Chlorocebus sabaeus EXOC5 (Exocyst complex component 5)

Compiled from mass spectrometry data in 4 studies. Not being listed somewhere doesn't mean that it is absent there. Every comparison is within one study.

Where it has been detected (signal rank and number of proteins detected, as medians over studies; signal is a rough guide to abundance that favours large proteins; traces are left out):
- COS-7 cells | rank 1900 of 7900 (1 study)
- Vero E6 cells | rank 1700 of 5100 (2 studies, 1300 to 2100)
- Vero E6 cells (Chlorocebus sabaeus with Severe acute respiratory syndrome coronavirus 2) | rank 2400 of 4400 (3 studies, 1300 to 2500)